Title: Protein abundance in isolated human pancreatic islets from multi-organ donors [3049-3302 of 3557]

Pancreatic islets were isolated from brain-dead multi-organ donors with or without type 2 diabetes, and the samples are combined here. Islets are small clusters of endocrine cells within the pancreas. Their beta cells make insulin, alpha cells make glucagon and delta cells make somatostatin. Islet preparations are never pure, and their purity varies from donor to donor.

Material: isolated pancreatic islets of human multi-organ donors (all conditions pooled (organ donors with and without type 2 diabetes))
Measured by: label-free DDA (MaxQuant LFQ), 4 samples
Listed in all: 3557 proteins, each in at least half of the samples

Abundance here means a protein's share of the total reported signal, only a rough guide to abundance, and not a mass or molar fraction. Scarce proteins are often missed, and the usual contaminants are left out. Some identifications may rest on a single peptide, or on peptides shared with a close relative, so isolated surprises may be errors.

Septin-10 (SEPTIN10) [8 ppm, found in 2 of 4]
Carboxypeptidase N subunit 2 (CPN2) [8 ppm, found in 2 of 4]
Nucleoplasmin-2 (NPM2) [8 ppm, found in 3 of 4]
Uncharacterized protein encoded by LINC02872 (LINC02872) [8 ppm, found in 2 of 4]
E3 ubiquitin-protein ligase DTX3L (DTX3L) [7.9 ppm, found in 2 of 4]
Hsp90 co-chaperone Cdc37-like 1 (CDC37L1) [7.9 ppm, found in 2 of 4]
Transcription elongation factor A protein-like 4 (TCEAL4) [7.9 ppm, found in 2 of 4]
Splicing factor C9orf78 (C9orf78) [7.9 ppm, found in 2 of 4]
NADH dehydrogenase [ubiquinone] 1 alpha subcomplex subunit 3 (NDUFA3) [7.9 ppm, found in 2 of 4]
Progesterone receptor (PGR) [7.9 ppm, found in 2 of 4]
Fatty acid CoA ligase Acsl3 (ACSL3) [7.9 ppm, found in 2 of 4]
SPRY domain-containing protein 7 (SPRYD7) [7.9 ppm, found in 2 of 4]
Large ribosomal subunit protein uL4m (MRPL4) [7.8 ppm, found in 3 of 4]
Microsomal glutathione S-transferase 2 (MGST2) [7.8 ppm, found in 2 of 4]
Transcription factor Sp3 (SP3) [7.8 ppm, found in 2 of 4]
von Willebrand factor A domain-containing protein 1 (VWA1) [7.8 ppm, found in 2 of 4]
WASH complex subunit 4 (WASHC4) [7.7 ppm, found in 2 of 4]
Protein unc-119 homolog B (UNC119B) [7.7 ppm, found in 3 of 4]
Small ribosomal subunit protein mS35 (MRPS35) [7.7 ppm, found in 2 of 4]
Capping protein, Arp2/3 and myosin-I linker protein 2 (CARMIL2) [7.7 ppm, found in 2 of 4]
NAC-alpha domain-containing protein 1 (NACAD) [7.7 ppm, found in 2 of 4]
Gamma-glutamylaminecyclotransferase (GGACT) [7.7 ppm, found in 2 of 4]
Glycogen [starch] synthase, muscle (GYS1) [7.7 ppm, found in 2 of 4]
NAD-dependent protein deacylase sirtuin-5, mitochondrial (SIRT5) [7.7 ppm, found in 3 of 4]
Ribosomal oxygenase 2 (RIOX2) [7.7 ppm, found in 3 of 4]
Gamma-glutamyl hydrolase (GGH) [7.6 ppm, found in 2 of 4]
Splicing regulator SDE2 (SDE2) [7.6 ppm, found in 2 of 4]
Syntaxin-6 (STX6) [7.6 ppm, found in 2 of 4]
Paralemmin-3 (PALM3) [7.6 ppm, found in 2 of 4]
WD repeat-containing protein 18 (WDR18) [7.6 ppm, found in 3 of 4]
Serine/threonine-protein kinase PAK 1 (PAK1) [7.6 ppm, found in 3 of 4]
Tubulin beta-4A chain (TUBB4A) [7.6 ppm, found in 2 of 4]
Selenide, water dikinase 2 (SEPHS2) [7.6 ppm, found in 2 of 4]
Isoamyl acetate-hydrolyzing esterase 1 homolog (IAH1) [7.5 ppm, found in 2 of 4]
Small ribosomal subunit protein mS34 (MRPS34) [7.5 ppm, found in 3 of 4]
Complement C1s subcomponent (C1S) [7.5 ppm, found in 2 of 4]
Ferredoxin-2, mitochondrial (FDX2) [7.5 ppm, found in 2 of 4]
Calcium-transporting ATPase type 2C member 1 (ATP2C1) [7.4 ppm, found in 3 of 4]
Syndecan-4 (SDC4) [7.4 ppm, found in 2 of 4]
Sperm-associated antigen 7 (SPAG7) [7.4 ppm, found in 2 of 4]
Protein YIPF6 (YIPF6) [7.4 ppm, found in 2 of 4]
Uncharacterized protein C1orf198 (C1orf198) [7.4 ppm, found in 2 of 4]
TBC1 domain family member 15 (TBC1D15) [7.4 ppm, found in 2 of 4]
NADH dehydrogenase [ubiquinone] 1 alpha subcomplex assembly factor 4 (NDUFAF4) [7.4 ppm, found in 2 of 4]
HEAT repeat-containing protein 3 (HEATR3) [7.4 ppm, found in 3 of 4]
FACT complex subunit SSRP1 (SSRP1) [7.4 ppm, found in 2 of 4]
Protein-arginine deiminase type-2 (PADI2) [7.3 ppm, found in 2 of 4]
Extended synaptotagmin-2 (ESYT2) [7.3 ppm, found in 2 of 4]
EKC/KEOPS complex subunit TPRKB (TPRKB) [7.3 ppm]
Trafficking protein particle complex subunit 8 (TRAPPC8) [7.3 ppm]
Protein YIPF3 (YIPF3) [7.2 ppm, found in 3 of 4]
Coagulation factor XIII B chain (F13B) [7.2 ppm, found in 2 of 4]
Calcium homeostasis endoplasmic reticulum protein (CHERP) [7.2 ppm]
GDH/6PGL endoplasmic bifunctional protein (H6PD) [7.2 ppm, found in 3 of 4]
Lumican (LUM) [7.2 ppm, found in 2 of 4]
NADH dehydrogenase [ubiquinone] 1 beta subcomplex subunit 3 (NDUFB3) [7.2 ppm, found in 2 of 4]
Xaa-Arg dipeptidase (PM20D2) [7.2 ppm, found in 2 of 4]
TBC1 domain family member 9B (TBC1D9B) [7.2 ppm, found in 3 of 4]
Protein THEM6 (THEM6) [7.1 ppm, found in 2 of 4]
Syntaxin-4 (STX4) [7.1 ppm, found in 2 of 4]
Active breakpoint cluster region-related protein (ABR) [7.1 ppm, found in 3 of 4]
Armadillo repeat-containing X-linked protein 1 (ARMCX1) [7.1 ppm, found in 2 of 4]
Signal transducing adapter molecule 2 (STAM2) [7.1 ppm, found in 2 of 4]
Nucleoporin Nup43 (NUP43) [7.1 ppm]
Myosin-2 (MYH2) [7.1 ppm]
Brefeldin A-inhibited guanine nucleotide-exchange protein 1 (ARFGEF1) [7 ppm, found in 2 of 4]
Protein FAM83H (FAM83H) [7 ppm, found in 2 of 4]
Grancalcin (GCA) [7 ppm, found in 2 of 4]
Phosphatidylserine lipase ABHD16A (ABHD16A) [7 ppm, found in 3 of 4]
Succinate dehydrogenase assembly factor 4, mitochondrial (SDHAF4) [7 ppm, found in 2 of 4]
Lysine-specific histone demethylase 1A (KDM1A) [6.9 ppm, found in 3 of 4]
Exocyst complex component 7 (EXOC7) [6.9 ppm, found in 2 of 4]
Carboxypeptidase N catalytic chain (CPN1) [6.9 ppm, found in 2 of 4]
Centromere protein V (CENPV) [6.9 ppm, found in 2 of 4]
Arylsulfatase L (ARSL) [6.9 ppm, found in 3 of 4]
Probable serine carboxypeptidase CPVL (CPVL) [6.9 ppm, found in 2 of 4]
Negative elongation factor B (NELFB) [6.9 ppm, found in 2 of 4]
Multiple inositol polyphosphate phosphatase 1 (MINPP1) [6.8 ppm, found in 2 of 4]
Ras and EF-hand domain-containing protein (RASEF) [6.8 ppm, found in 2 of 4]
Inactive phospholipase C-like protein 2 (PLCL2) [6.8 ppm, found in 2 of 4]
Segment polarity protein dishevelled homolog DVL-2 (DVL2) [6.8 ppm, found in 2 of 4]
RalBP1-associated Eps domain-containing protein 1 (REPS1) [6.8 ppm, found in 2 of 4]
Fos-related antigen 1 (FOSL1) [6.8 ppm, found in 2 of 4]
Nuclear pore complex protein Nup155 (NUP155) [6.7 ppm, found in 3 of 4]
N-acetylglucosamine-1-phosphotransferase subunit gamma (GNPTG) [6.7 ppm, found in 3 of 4]
Complement C1q subcomponent subunit C (C1QC) [6.7 ppm, found in 2 of 4]
ATP-dependent clpX-like chaperone, mitochondrial (CLPX) [6.7 ppm, found in 2 of 4]
Unconventional myosin-Ie (MYO1E) [6.7 ppm, found in 2 of 4]
Immunoglobulin-binding protein 1 (IGBP1) [6.7 ppm, found in 3 of 4]
Caspase-7 (CASP7) [6.7 ppm]
Complement component C6 (C6) [6.6 ppm, found in 3 of 4]
Complement C1q subcomponent subunit A (C1QA) [6.6 ppm, found in 2 of 4]
WD repeat-containing protein 43 (WDR43) [6.6 ppm, found in 2 of 4]
Methylated-DNA--protein-cysteine methyltransferase (MGMT) [6.6 ppm, found in 2 of 4]
Lysosomal acid lipase/cholesteryl ester hydrolase (LIPA) [6.6 ppm, found in 3 of 4]
Coatomer subunit gamma-2 (COPG2) [6.6 ppm, found in 2 of 4]
Pigment epithelium-derived factor (SERPINF1) [6.6 ppm, found in 2 of 4]
Methionine-R-sulfoxide reductase B2, mitochondrial (MSRB2) [6.6 ppm, found in 3 of 4]
Guanine nucleotide-binding protein-like 3 (GNL3) [6.6 ppm, found in 2 of 4]
Gasdermin-D (GSDMD) [6.6 ppm, found in 3 of 4]
Homocysteine-responsive endoplasmic reticulum-resident ubiquitin-like domain member 1 protein (HERPUD1) [6.5 ppm, found in 2 of 4]
Large ribosomal subunit protein uL13m (MRPL13) [6.5 ppm, found in 3 of 4]
Kanadaptin (SLC4A1AP) [6.5 ppm, found in 2 of 4]
Vacuolar protein sorting-associated protein 18 homolog (VPS18) [6.5 ppm, found in 3 of 4]
E3 ubiquitin-protein ligase RNF113A (RNF113A) [6.5 ppm, found in 2 of 4]
La-related protein 7 (LARP7) [6.5 ppm, found in 2 of 4]
1-acyl-sn-glycerol-3-phosphate acyltransferase gamma (AGPAT3) [6.5 ppm, found in 2 of 4]
Dedicator of cytokinesis protein 7 (DOCK7) [6.4 ppm, found in 2 of 4]
Dolichyl-diphosphooligosaccharide--protein glycosyltransferase subunit MAGT1 (MAGT1) [6.4 ppm, found in 3 of 4]
Ras GTPase-activating protein 4 (RASA4/RASA4B) [6.4 ppm, found in 2 of 4]
Activating signal cointegrator 1 (TRIP4) [6.4 ppm, found in 2 of 4]
Translocation protein SEC62 (SEC62) [6.4 ppm, found in 2 of 4]
Protein MIX23 (MIX23) [6.4 ppm, found in 2 of 4]
Ubiquitin conjugation factor E4 B (UBE4B) [6.4 ppm, found in 2 of 4]
Abl interactor 2 (ABI2) [6.4 ppm, found in 2 of 4]
Small ribosomal subunit protein mS22 (MRPS22) [6.4 ppm, found in 3 of 4]
Mothers against decapentaplegic homolog 2 (SMAD2) [6.4 ppm, found in 2 of 4]
Glycoprotein-N-acetylgalactosamine 3-beta-galactosyltransferase 1 (C1GALT1) [6.3 ppm, found in 2 of 4]
D-beta-hydroxybutyrate dehydrogenase, mitochondrial (BDH1) [6.3 ppm, found in 2 of 4]
Protein cholesin (CHLSN) [6.3 ppm, found in 2 of 4]
Malonyl-CoA decarboxylase, mitochondrial (MLYCD) [6.3 ppm, found in 2 of 4]
Protein O-GlcNAcase (OGA) [6.3 ppm, found in 2 of 4]
Serine/threonine-protein kinase A-Raf (ARAF/RAF1) [6.3 ppm, found in 3 of 4]
Cohesin subunit SA-2 (STAG2) [6.3 ppm, found in 2 of 4]
Large ribosomal subunit protein mL38 (MRPL38) [6.3 ppm, found in 3 of 4]
Histone acetyltransferase KAT8 (KAT8) [6.2 ppm, found in 2 of 4]
Stearoyl-CoA desaturase 5 (SCD5) [6.2 ppm, found in 2 of 4]
Guanine nucleotide-binding protein G(i) subunit alpha-3 (GNAI3) [6.2 ppm, found in 2 of 4]
Arf-GAP with coiled-coil, ANK repeat and PH domain-containing protein 2 (ACAP2) [6.2 ppm, found in 2 of 4]
Small ribosomal subunit protein eS4, Y isoform 1 (RPS4Y1) [6.2 ppm, found in 2 of 4]
Collagen alpha-1(I) chain (COL1A1) [6.1 ppm, found in 2 of 4]
P2X purinoceptor 4 (P2RX4) [6.1 ppm, found in 2 of 4]
Rho guanine nucleotide exchange factor 12 (ARHGEF12) [6.1 ppm, found in 2 of 4]
Polyhomeotic-like protein 2 (PHC2) [6.1 ppm, found in 2 of 4]
Band 4.1-like protein 5 (EPB41L5) [6.1 ppm, found in 3 of 4]
Iron-sulfur cluster assembly enzyme ISCU (ISCU) [6.1 ppm, found in 2 of 4]
Inter-alpha-trypsin inhibitor heavy chain H3 (ITIH3) [6.1 ppm, found in 2 of 4]
Ribulose-phosphate 3-epimerase (RPE/RPEL1) [6.1 ppm, found in 2 of 4]
3-phosphoinositide-dependent protein kinase 1 (PDPK1) [6.1 ppm, found in 2 of 4]
Epithelial cell-transforming sequence 2 oncogene-like (ECT2L) [6.1 ppm, found in 2 of 4]
Elongation factor-like GTPase 1 (EFL1) [6 ppm, found in 3 of 4]
5-oxoprolinase (OPLAH) [6 ppm, found in 3 of 4]
Methylthioribose-1-phosphate isomerase (MRI1) [6 ppm, found in 2 of 4]
N-alpha-acetyltransferase 50 (NAA50) [6 ppm, found in 2 of 4]
Lymphocyte antigen 6H (LY6H) [6 ppm, found in 3 of 4]
A-kinase anchor protein 1, mitochondrial (AKAP1) [6 ppm, found in 2 of 4]
Ankyrin repeat domain-containing protein 17 (ANKRD17) [6 ppm, found in 2 of 4]
Aldo-keto reductase family 1 member B10 (AKR1B10) [6 ppm, found in 2 of 4]
Ribosome quality control complex subunit TCF25 (TCF25) [6 ppm, found in 2 of 4]
Myc-associated zinc finger protein (MAZ) [6 ppm, found in 2 of 4]
Attractin (ATRN) [6 ppm, found in 2 of 4]
Cyclin-dependent kinase 5 (CDK5) [5.9 ppm, found in 2 of 4]
Vesicle transport through interaction with t-SNAREs homolog 1B (VTI1B) [5.9 ppm, found in 2 of 4]
Basement membrane-specific heparan sulfate proteoglycan core protein (HSPG2) [5.9 ppm, found in 2 of 4]
Intron Large complex component GCFC2 (GCFC2) [5.9 ppm, found in 2 of 4]
Replication protein A 14 kDa subunit (RPA3) [5.9 ppm, found in 2 of 4]
Cell adhesion molecule CEACAM1 (CEACAM1) [5.9 ppm, found in 2 of 4]
Cytoplasmic dynein 1 intermediate chain 1 (DYNC1I1) [5.9 ppm, found in 2 of 4]
Retinaldehyde dehydrogenase 3 (ALDH1A3) [5.9 ppm, found in 2 of 4]
ADP-ribosylation factor-binding protein GGA1 (GGA1) [5.8 ppm, found in 2 of 4]
SAP30-binding protein (SAP30BP) [5.8 ppm, found in 2 of 4]
Transmembrane protein 41B (TMEM41B) [5.8 ppm, found in 2 of 4]
Cyclic AMP-responsive element-binding protein 1 (CREB1/CREM) [5.8 ppm, found in 2 of 4]
AN1-type zinc finger protein 5 (ZFAND5) [5.8 ppm, found in 2 of 4]
Vacuolar protein sorting-associated protein 4A (VPS4A) [5.7 ppm, found in 2 of 4]
Myosin regulatory light chain 2, ventricular/cardiac muscle isoform (MYL2) [5.7 ppm, found in 2 of 4]
General transcription factor IIF subunit 2 (GTF2F2) [5.7 ppm, found in 2 of 4]
Ral GTPase-activating protein subunit alpha-1 (RALGAPA1) [5.7 ppm, found in 3 of 4]
Protein XRP2 (RP2) [5.7 ppm, found in 3 of 4]
Acetyl-CoA carboxylase 1 (ACACA) [5.7 ppm, found in 2 of 4]
ELKS/Rab6-interacting/CAST family member 1 (ERC1) [5.6 ppm, found in 2 of 4]
Transportin-2 (TNPO2) [5.6 ppm, found in 3 of 4]
Methylosome subunit pICln (CLNS1A) [5.6 ppm, found in 2 of 4]
Cytosolic Fe-S cluster assembly factor NUBP2 (NUBP2) [5.6 ppm, found in 2 of 4]
Proteoglycan 4 (PRG4) [5.6 ppm, found in 2 of 4]
SH3 domain-containing kinase-binding protein 1 (SH3KBP1) [5.5 ppm, found in 2 of 4]
Transmembrane protein 106B (TMEM106B) [5.5 ppm, found in 2 of 4]
Striatin (STRN) [5.5 ppm, found in 2 of 4]
Protein disulfide-isomerase TMX3 (TMX3) [5.5 ppm, found in 2 of 4]
Mitochondrial carrier homolog 1 (MTCH1) [5.5 ppm, found in 2 of 4]
Long-chain-fatty-acid--CoA ligase 4 (ACSL4) [5.5 ppm, found in 3 of 4]
Cytochrome c oxidase subunit 8A, mitochondrial (COX8A) [5.5 ppm, found in 2 of 4]
Cell death regulator Aven (AVEN) [5.5 ppm, found in 2 of 4]
Serine/threonine-protein phosphatase CPPED1 (CPPED1) [5.5 ppm, found in 2 of 4]
BRO1 domain-containing protein BROX (BROX) [5.4 ppm, found in 2 of 4]
Small integral membrane protein 20 (SMIM20) [5.4 ppm, found in 2 of 4]
Epimerase family protein SDR39U1 (SDR39U1) [5.4 ppm, found in 2 of 4]
E3 ubiquitin-protein ligase ZFP91 (ZFP91) [5.4 ppm, found in 2 of 4]
Pancreatic progenitor cell differentiation and proliferation factor (PPDPF) [5.4 ppm, found in 2 of 4]
Protein Shroom2 (SHROOM2) [5.4 ppm, found in 2 of 4]
Liprin-alpha-1 (PPFIA1) [5.4 ppm, found in 2 of 4]
WD40 repeat-containing protein SMU1 (SMU1) [5.3 ppm, found in 2 of 4]
F-box only protein 3 (FBXO3) [5.3 ppm, found in 3 of 4]
Clustered mitochondria protein homolog (CLUH) [5.3 ppm, found in 2 of 4]
3-ketoacyl-CoA thiolase, peroxisomal (ACAA1) [5.3 ppm, found in 2 of 4]
3-ketodihydrosphingosine reductase (KDSR) [5.3 ppm, found in 2 of 4]
Large ribosomal subunit protein mL49 (MRPL49) [5.3 ppm, found in 3 of 4]
Myosin-binding protein C, fast-type (MYBPC2) [5.3 ppm]
Immunoglobulin lambda variable 6-57 (IGLV6-57) [5.2 ppm, found in 2 of 4]
Deoxynucleotidyltransferase terminal-interacting protein 2 (DNTTIP2) [5.2 ppm, found in 2 of 4]
DNA repair protein complementing XP-C cells (XPC) [5.2 ppm, found in 2 of 4]
Protein Smaug homolog 2 (SAMD4B) [5.2 ppm, found in 2 of 4]
Methylosome protein WDR77 (WDR77) [5.2 ppm, found in 2 of 4]
ASNSD1 upstream open reading frame protein (ASDURF) [5.2 ppm, found in 2 of 4]
Leucine zipper protein 1 (LUZP1) [5.2 ppm, found in 2 of 4]
Transmembrane protein 33 (TMEM33) [5.2 ppm, found in 2 of 4]
Vacuolar protein sorting-associated protein 51 homolog (VPS51) [5.1 ppm, found in 2 of 4]
Charged multivesicular body protein 1b (CHMP1B) [5.1 ppm, found in 2 of 4]
Sorting nexin-17 (SNX17) [5.1 ppm, found in 2 of 4]
TBC1 domain family member 10A (TBC1D10A) [5.1 ppm, found in 2 of 4]
THO complex subunit 2 (THOC2) [5.1 ppm, found in 2 of 4]
cAMP-dependent protein kinase catalytic subunit beta (PRKACB) [5.1 ppm, found in 2 of 4]
Dual specificity protein phosphatase 23 (DUSP23) [5 ppm, found in 3 of 4]
Ubiquitin-protein ligase E3A (UBE3A) [5 ppm, found in 2 of 4]
Nuclear pore complex protein Nup160 (NUP160) [5 ppm, found in 2 of 4]
Serine/threonine-protein phosphatase 4 regulatory subunit 1 (PPP4R1) [5 ppm, found in 2 of 4]
Partitioning defective 3 homolog (PARD3) [5 ppm, found in 2 of 4]
Sec1 family domain-containing protein 2 (SCFD2) [5 ppm, found in 2 of 4]
Scavenger receptor cysteine-rich domain-containing protein DMBT1 (DMBT1) [5 ppm, found in 2 of 4]
Epididymis-specific alpha-mannosidase (MAN2B2) [5 ppm, found in 2 of 4]
Nuclear receptor coactivator 5 (NCOA5) [4.9 ppm, found in 2 of 4]
Membrane protein FAM174B (FAM174B) [4.9 ppm, found in 2 of 4]
Gamma-interferon-inducible protein 16 (IFI16) [4.9 ppm, found in 2 of 4]
SCY1-like protein 2 (SCYL2) [4.9 ppm, found in 2 of 4]
Kinesin-like protein KIF2A (KIF2A) [4.9 ppm, found in 2 of 4]
Zinc finger protein 148 (ZNF148) [4.9 ppm, found in 2 of 4]
Steroid receptor RNA activator 1 (SRA1) [4.8 ppm, found in 2 of 4]
Proline-rich protein 36 (PRR36) [4.8 ppm, found in 2 of 4]
Peflin (PEF1) [4.8 ppm, found in 2 of 4]
Urokinase plasminogen activator surface receptor (PLAUR) [4.8 ppm, found in 2 of 4]
Immunoglobulin heavy variable 3-7 (IGHV3-7/IGHV3-21/IGHV3-48/…) [4.8 ppm, found in 2 of 4]
Retrotransposon-derived protein PEG10 (PEG10) [4.8 ppm, found in 2 of 4]
Zinc finger protein 512B (ZNF512B) [4.8 ppm, found in 3 of 4]
Peroxiredoxin-like 2A (PRXL2A) [4.8 ppm, found in 2 of 4]
Xin actin-binding repeat-containing protein 1 (XIRP1) [4.8 ppm, found in 2 of 4]
Exosome complex exonuclease RRP44 (DIS3) [4.8 ppm, found in 2 of 4]
Charged multivesicular body protein 6 (CHMP6) [4.8 ppm, found in 2 of 4]
Septin-6 (SEPTIN6) [4.8 ppm, found in 2 of 4]
Golgin subfamily A member 1 (GOLGA1) [4.8 ppm, found in 2 of 4]
Acyl-coenzyme A diphosphatase NUDT19 (NUDT19) [4.7 ppm, found in 2 of 4]
Endoplasmic reticulum membrane protein complex subunit 7 (EMC7) [4.7 ppm, found in 2 of 4]
Large ribosomal subunit protein mL41 (MRPL41) [4.7 ppm, found in 2 of 4]
EH domain-containing protein 3 (EHD3) [4.7 ppm, found in 2 of 4]
WD repeat-containing protein 5 (WDR5) [4.7 ppm, found in 2 of 4]
Xin actin-binding repeat-containing protein 2 (XIRP2) [4.7 ppm, found in 3 of 4]
Mitogen-activated protein kinase 13 (MAPK13) [4.7 ppm, found in 2 of 4]
Prolyl 4-hydroxylase subunit alpha-1 (P4HA1) [4.6 ppm, found in 2 of 4]
Desmin (DES) [4.6 ppm]
Septin-5 (SEPTIN5) [4.6 ppm, found in 2 of 4]
Mortality factor 4-like protein 2 (MORF4L2) [4.6 ppm, found in 2 of 4]
Glutathione peroxidase 3 (GPX3) [4.6 ppm, found in 2 of 4]
Mitochondrial Rho GTPase 2 (RHOT2) [4.6 ppm, found in 2 of 4]
SUN domain-containing protein 1 (SUN1) [4.6 ppm, found in 2 of 4]
COMM domain-containing protein 3 (COMMD3) [4.6 ppm, found in 3 of 4]